**Arabidopsis thaliana PXC1 Leucine-rich repeat receptor-like protein kinase PXC1**

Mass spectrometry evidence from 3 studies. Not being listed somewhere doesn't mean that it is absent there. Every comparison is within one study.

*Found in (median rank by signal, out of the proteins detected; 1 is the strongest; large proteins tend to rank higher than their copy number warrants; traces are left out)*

whole plant — #6700 of 10000 (1 study)

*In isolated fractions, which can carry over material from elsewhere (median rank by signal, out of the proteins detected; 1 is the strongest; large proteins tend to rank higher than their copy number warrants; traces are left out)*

cultured cells, clathrin-coated vesicles — #710 of 3400 (1 study)

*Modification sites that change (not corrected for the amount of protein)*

S307 phosphorylation (Q9SJQ1): Arabidopsis thaliana suspension cell cultures; phosphate vs phosphate-starved: quantified only in phosphate (n=4)
S307 phosphorylation (Q9SJQ1): Arabidopsis thaliana suspension cell cultures; phosphate vs phosphite: 4.2-fold lower (n=3)